MGAL_10B092176A (Hypoxia up-regulated protein 1), Mytilus galloprovincialis

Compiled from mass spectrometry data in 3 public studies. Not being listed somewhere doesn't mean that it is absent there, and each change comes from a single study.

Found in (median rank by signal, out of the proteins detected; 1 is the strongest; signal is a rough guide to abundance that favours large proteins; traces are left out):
- oocytes	no. 64 of 2700 (1 study)
- gill	no. 440 of 3600 (1 study)
- hemocytes	no. 270 of 1100 (1 study)